# cAMP

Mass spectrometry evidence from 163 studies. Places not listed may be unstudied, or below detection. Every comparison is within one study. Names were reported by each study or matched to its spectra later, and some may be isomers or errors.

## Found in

blood plasma (Mus musculus)  10 studies
urine (Homo sapiens)  9 studies
infected red blood cells (Plasmodium falciparum with Homo sapiens)  9 studies
heart (Mus musculus)  8 studies
liver (Mus musculus)  7 studies
K562 cells (Homo sapiens)  6 studies
lung (Mus musculus)  6 studies
kidney (Mus musculus)  5 studies
left ventricle (Homo sapiens)  4 studies
cerebrospinal fluid (Homo sapiens)  3 studies
blood plasma (Homo sapiens)  3 studies
brain (Mus musculus)  3 studies
hippocampus (Mus musculus)  3 studies
prostate cancer cell lines (Homo sapiens)  2 studies
stomach cancer cell lines (Homo sapiens)  2 studies
thyroid cancer cells (Homo sapiens)  2 studies
urinary tract cancer cells (Homo sapiens)  2 studies
U2OS cells (Homo sapiens)  2 studies
right ventricle (Homo sapiens)  2 studies
HEK293 cells (Homo sapiens)  2 studies
cecal contents (Mus musculus)  2 studies
urine (Mus musculus)  2 studies
retina (Mus musculus)  2 studies
frontal cortex (Mus musculus)  2 studies
quadriceps muscle (Mus musculus)  2 studies
spleen (Mus musculus)  2 studies
cortex (Mus musculus)  2 studies
liver (Rattus norvegicus)  2 studies
right ventricle (Rattus norvegicus)  2 studies
cultured cells (Saccharomyces cerevisiae)  2 studies
merozoites (Babesia divergens)  1 study
cultured cells (Bacillus subtilis)  1 study
L1 larva (Caenorhabditis elegans)  1 study
blood serum (Canis lupus familiaris)  1 study
MDCK cells (Canis lupus familiaris)  1 study
milk (Capra hircus)  1 study
liver (Danio rerio)  1 study
cultured cells (Eggerthella lenta)  1 study
cultured cells (Escherichia coli)  1 study
cultured cells (Fusobacterium nucleatum)  1 study
autonomic ganglia cancer cell lines (Homo sapiens)  1 study
biliary tract cancer cell lines (Homo sapiens)  1 study
bone cancer cell lines (Homo sapiens)  1 study
breast cancer cell lines (Homo sapiens)  1 study
central nervous system cancer cell lines (Homo sapiens)  1 study
endometrium cancer cell lines (Homo sapiens)  1 study
haematopoietic and lymphoid cancer cell lines (Homo sapiens)  1 study
kidney cancer cell lines (Homo sapiens)  1 study
large intestine cancer cell lines (Homo sapiens)  1 study
liver cancer cell lines (Homo sapiens)  1 study
lung cancer cell lines (Homo sapiens)  1 study
esophagus cancer cell lines (Homo sapiens)  1 study
ovary cancer cell lines (Homo sapiens)  1 study
pancreas cancer cell lines (Homo sapiens)  1 study
pleura cancer cell lines (Homo sapiens)  1 study
salivary gland cancer cell lines (Homo sapiens)  1 study
skin cancer cell lines (Homo sapiens)  1 study
soft tissue cancer cell lines (Homo sapiens)  1 study
upper aerodigestive tract cancer cell lines (Homo sapiens)  1 study
scalp (Homo sapiens)  1 study
prostate (Homo sapiens)  1 study
muscle (Homo sapiens)  1 study
blood serum (Homo sapiens)  1 study
HepG2 cells (Homo sapiens)  1 study
neuroblastoma cell lines (Homo sapiens)  1 study
osteosarcoma cell lines (Homo sapiens)  1 study
ovarian cancer cell lines (Homo sapiens)  1 study
pancreatic cancer cell lines (Homo sapiens)  1 study
soft tissue sarcoma cells (Homo sapiens)  1 study
upper aerodigestive cancer cells (Homo sapiens)  1 study
MCF7 cells (Homo sapiens)  1 study
8988T cells (Homo sapiens)  1 study
blood platelets (Homo sapiens)  1 study
CAR T cells (Homo sapiens)  1 study
xenograft tumor (Homo sapiens with Mus musculus)  1 study
HK-2 cells (Homo sapiens)  1 study
786-O cells (Homo sapiens)  1 study
786-M1A cells (Homo sapiens)  1 study
786-M2A cells (Homo sapiens)  1 study
fallopian tube epithelial cells (Homo sapiens)  1 study
ovarian cancer cells (Homo sapiens)  1 study
multiple myeloma cells (Homo sapiens)  1 study
KURAMOCHI cells (Homo sapiens)  1 study
cortical organoids (Homo sapiens)  1 study
CD8 CAR-T cells (Homo sapiens)  1 study
skin-derived cells (Homo sapiens)  1 study
MDA-MB-453 cells (Homo sapiens)  1 study
lymphoblastoid cells (Homo sapiens)  1 study
iPSC-derived cardiomyocytes (Homo sapiens)  1 study
lung tumor (Homo sapiens)  1 study
MIA PaCa-2 cells (Homo sapiens)  1 study
blood (Homo sapiens)  1 study
IMR-90 cells (Homo sapiens)  1 study
red blood cells (Homo sapiens)  1 study
clear cell renal cell carcinoma (Homo sapiens)  1 study
kidney (Homo sapiens)  1 study
pancreas (Homo sapiens)  1 study
right atrium (Homo sapiens)  1 study
cerebral cortex (Homo sapiens)  1 study
lymphoblastoid cell lines (Homo sapiens)  1 study
neural progenitor cells (Homo sapiens)  1 study
iPSC-derived forebrain excitatory neurons (Homo sapiens)  1 study
143B cells (Homo sapiens)  1 study
143B cells (Homo sapiens with Saccharomyces cerevisiae)  1 study
MDA-MB-231 cells (Homo sapiens)  1 study
PC-3 cells (Homo sapiens)  1 study
liver (Macaca fascicularis)  1 study
blood serum (Macaca fascicularis)  1 study
hepatic portal vein serum (Macaca fascicularis)  1 study
hypothalamus (Mus musculus)  1 study
nucleus accumbens (Mus musculus)  1 study
cecal contents (Mus musculus with Clostridioides difficile)  1 study
intestinal organoids (Mus musculus)  1 study
urine (Mus musculus with Bacteroides thetaiotaomicron with Collinsella aerofaciens with Eubacterium rectale with Parabacteroides distasonis with Edwardsiella tarda)  1 study
urine (Mus musculus with Bacteroides thetaiotaomicron with Collinsella aerofaciens with Eubacterium rectale with Parabacteroides distasonis with Edwardsiella tarda with Clostridium sporogenes)  1 study
urine (Mus musculus with Bacteroides thetaiotaomicron)  1 study
urine (Mus musculus with Clostridium sporogenes)  1 study
urine (Mus musculus with Anaerostipes sp.)  1 study
urine (Mus musculus with Citrobacter portucalensis)  1 study
blood plasma (Mus musculus with Plasmodium chabaudi)  1 study
cerebrospinal fluid (Mus musculus)  1 study
CD4+ T cells (Mus musculus)  1 study
red blood cells (Mus musculus)  1 study
skeletal muscle (tibialis anterior) (Mus musculus)  1 study
skeletal muscle (upper arm) (Mus musculus)  1 study
4T1 cells (Mus musculus)  1 study
hematopoietic stem and progenitor cells (Mus musculus)  1 study
intestinal epithelial cells (Mus musculus)  1 study
Fh1fl/fl cells (Mus musculus)  1 study
Fh1-/- cells (Mus musculus)  1 study
kidney epithelial cells (Mus musculus)  1 study
mesenchymal stem cells (Mus musculus)  1 study
choroid plexus (Mus musculus)  1 study
cultured kidney cells (Mus musculus)  1 study
HY19636 cells (Mus musculus)  1 study
MEL cells (Mus musculus)  1 study
cecum (Mus musculus)  1 study
bone marrow-derived macrophages (Mus musculus)  1 study
blood serum (Mus musculus)  1 study
small intestine (Mus musculus)  1 study
extraocular muscle (Mus musculus)  1 study
CAR-T cells (Mus musculus)  1 study
bladder (Mus musculus)  1 study
pancreas (Mus musculus)  1 study
thymus (Mus musculus)  1 study
tongue (Mus musculus)  1 study
proximal small intestine contents (Mus musculus)  1 study
peritoneal macrophages (Mus musculus)  1 study
peritoneal macrophages (Mus musculus with Salmonella enterica)  1 study
feces (Mus musculus)  1 study
cerebral cortex (Mus musculus)  1 study
extensor digitorum longus muscle (Mus musculus)  1 study
soleus muscle (Mus musculus)  1 study
brown adipose tissue (Mus musculus)  1 study
small cell lung cancer cells (Mus musculus)  1 study
skeletal muscle (Mus musculus)  1 study
colon (Mus musculus)  1 study
flag leaf (Oryza sativa)  1 study
cultured cells (Plasmodium falciparum)  1 study
infected red blood cells (Plasmodium falciparum)  1 study
hippocampus (Rattus norvegicus)  1 study
cortex (Rattus norvegicus)  1 study
hypothalamus (Rattus norvegicus)  1 study
adrenal gland (Rattus norvegicus)  1 study
spleen (Rattus norvegicus)  1 study
ovary (Rattus norvegicus)  1 study
cerebral cortex (Rattus norvegicus)  1 study
right atrium (Rattus norvegicus)  1 study
blood plasma (Rattus norvegicus)  1 study
INS-1 832/13 cells (Rattus norvegicus)  1 study
cultured cells (Salmonella enterica)  1 study
leaf (Sisymbrium officinale)  1 study
tachyzoites (Toxoplasma gondii)  1 study
tadpole (Xenopus tropicalis)  1 study
whole tadpole (Xenopus tropicalis)  1 study
seawater (microbial community)  1 study
sea ice (microbial community)  1 study

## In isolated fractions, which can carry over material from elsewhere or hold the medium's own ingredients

cultured cells, culture medium (Acutalibacter muris)  1 study
cultured cells, culture medium (Akkermansia muciniphila)  1 study
cultured cells, culture medium (Bacteroides caecimuris)  1 study
cultured cells, culture medium (Bifidobacterium animalis)  1 study
cultured cells, culture medium (Blautia coccoides)  1 study
cultured cells, culture medium (Clostridium innocuum)  1 study
cultured cells, culture medium (Enterocloster clostridioformis)  1 study
cultured cells, culture medium (Enterococcus faecalis)  1 study
cardiac fibroblasts, culture medium (Homo sapiens)  1 study
cultured cells, culture medium (Limosilactobacillus reuteri)  1 study
cultured cells, culture medium (Muribaculum intestinale)  1 study
heart interstitial fluid, interstitial fluid (Mus musculus)  1 study
kidney interstitial fluid, interstitial fluid (Mus musculus)  1 study
liver interstitial fluid, interstitial fluid (Mus musculus)  1 study
mesenchymal stem cells, cytosol (Mus musculus)  1 study
mesenchymal stem cells, mitochondria (Mus musculus)  1 study
cultured cells, culture medium (Turicimonas muris)  1 study
cultured cells, culture medium (Veillonella parvula)  1 study

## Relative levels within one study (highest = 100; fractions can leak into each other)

Mus musculus: lung 100, heart 56, liver 48, kidney 34

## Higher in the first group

human AsPC-1 pancreatic cancer cells | gemcitabine (50 µM, 72 h) vs DMSO | 1.7-fold (n=5)
human AsPC-1 pancreatic cancer cells | gemcitabine (50 µM, 72 h) vs DMSO, both with 40 µM ATP | 1.8-fold (n=5)
plasma of young adult volunteers | immediately after 90-minute run vs before run | 1.9-fold (n=19)
CD4+ T cells isolated from spleens of Fbxo7 LacZ mice and activated in culture with anti-CD3 and anti-CD28 | Fbxo7 LacZ/LacZ mutant vs wild type, both activated for 48 h | 2-fold (n=6)
cecal contents of 129S1/SvImJ mice | vancomycin vs placebo, both on high-fat diet | 4.3-fold (n=4)
luminal contents of the cecum of C57BL/6 mice | amoxicillin vs vehicle | 3-fold (n=6)
brain cortex of rats | 10 mg/kg ZL006 vs vehicle, in the post-stroke depression model | 1.5-fold (n=6)
luminal contents of the distal small intestine of C57BL/6 mice | amoxicillin vs vehicle | 11-fold (n=6)
feces of female C57BL/6J mice bearing subcutaneous tumors | high-cellulose purified diet with 1.9% inulin vs low-fiber purified diet, both with anti-PD-1 | 1.8-fold (n=6)
feces of female C57BL/6J mice bearing subcutaneous tumors | high-cellulose purified diet with 8% inulin vs low-fiber purified diet, both with anti-PD-1 | 4.1-fold (n=6)
magnetically purified Plasmodium falciparum 3D7 trophozoite-infected human red blood cells vs uninfected human red blood cells | P. falciparum-infected vs uninfected red blood cells, both untreated | 170-fold (n=3, technical repeats)
kidney of female C57BL/6NCrl mice | 24-month-old vs 3-month-old | 1.7-fold (n=7)
kidney of male C57BL/6NCrl mice | 24-month-old vs 3-month-old | 2.3-fold (n=7)
liver of adult male C57BL/6J mice | high-fat high-sucrose diet vs chow diet | 2.2-fold (n=3)
human MDA-MB-453 breast cancer cells cultured with 13C11-tryptophan | forced suspension vs attached culture, DMSO, 24 h | 4.3-fold (n=3)
luminal contents of the mid small intestine of C57BL/6 mice | amoxicillin vs vehicle | 9.2-fold (n=6)
right atrial tissue of ex vivo Langendorff-perfused rat hearts | 25 min ischemia with 30 min reperfusion vs non-ischemic control | 2.3-fold (n=3)
urine of adult male Swiss Webster mice | conventional microbiota vs germ-free | 1.9-fold (n=3)

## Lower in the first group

mouse 4T1 breast cancer cells | 4T1-SkM subline vs parental 4T1 | 15-fold (n=3)
human AsPC-1 pancreatic cancer cells | gemcitabine plus IBMX vs gemcitabine alone | 1.6-fold (n=5)
blood plasma of male C57BL/6 mice | high-fat diet for 10 weeks vs chow diet, both in adult mice | 1.5-fold (n=10)
blood plasma of adult male C57BL/10 wild-type and mdx mice | mdx vs wild type, both without stress | 2.2-fold (n=8)
brain cortex of rats | post-stroke depression model vs sham operation | 1.7-fold (n=6)
Escherichia coli K-12 MG1655 cells grown aerobically in glucose minimal medium with MOPS | adaptively evolved crp mutant populations vs ancestral crp mutant | 6.2-fold (n=6)
culture supernatant of Muribaculum intestinale grown anaerobically in modified BHI broth vs uninoculated modified BHI broth processed like culture supernatants | Muribaculum intestinale culture vs uninoculated medium | 3.8-fold (n=4)
Bacillus subtilis CU1065 cells grown in LB | 0.15 mM MnCl2 vs untreated | 1.9-fold (n=3)
human HCT-116 colorectal cancer cells | MGB32 (24 h) vs untreated | 1.5-fold (n=4)
human HCT-116 colorectal cancer cells | paclitaxel (24 h) vs untreated | 2.8-fold (n=4)
HY19636 mouse pancreatic ductal adenocarcinoma cells | DRP-104 vs untreated | 1.6-fold (n=3)
magnetically enriched Plasmodium falciparum 3D7-infected human red blood cells in culture | MMV084978 (10x IC50, 2.5 h) vs untreated | 1.6-fold (n=6)
purified 3D7 Plasmodium falciparum-infected human red blood cells | halofuginone (10x IC50, 2.5 h) vs no drug | 1.5-fold (n=3)
purified 3D7 Plasmodium falciparum-infected human red blood cells | MMV1081413 (10x IC50, 2.5 h) vs no drug | 1.5-fold (n=3)
intestinal epithelial cells from the proximal small intestine of adult Dars2 fl/fl mice | Dars2 knockout vs control, both Dars2 fl/fl mice given tamoxifen | 1.6-fold (n=8)
human K562 cells | GF109203X (5 µM, 6 days) vs vehicle, both in 100 nM folic acid | 2.3-fold (n=4)
red blood cells of mice | 10 Gy irradiation vs not irradiated, after saline infusion | 1.5-fold (n=4)
red blood cells of mice | 7 Gy irradiation vs not irradiated, after iron dextran infusion | 1.5-fold (n=5)
leukodepleted packed red blood cells from healthy adult donors in ACD-A/AS-3 additive solution, cold-stored | 42 days of cold storage vs 1 day | 1.5-fold (n=6)
small cell lung cancer cells derived from Rb1/Trp53 floxed (RP) mouse tumours | ASCL1-high neuroendocrine floaters vs ASCL1-low non-neuroendocrine stickers | 4.6-fold (n=10)
spleen of aged C57BL/6 mice | Berkeley sickle cell disease model vs wild type | 4.8-fold (n=8)
spleen of aged C57BL/6 mice | HbbTh3/+ beta-thalassemia model vs wild type | 4.2-fold (n=9)
Toxoplasma gondii tachyzoites grown in human myotube cultures and filter-purified | sodium fluoroacetate (500 µM, 3 d) vs solvent control | 1.8-fold (n=3)
whole stage 41 Xenopus tropicalis tadpoles | human IMPDH2 S160del vs wild-type human IMPDH2 overexpression | 1.7-fold (n=5)

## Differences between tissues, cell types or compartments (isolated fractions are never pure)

Mus musculus | kidney vs liver | 1.8-fold lower (n=3)
Mus musculus | kidney vs heart | 2.1-fold lower (n=8)
Mus musculus interstitial fluid | kidney vs heart interstitial fluid | 4.7-fold lower (n=8)
Mus musculus | lung vs heart | 1.6-fold higher (n=7)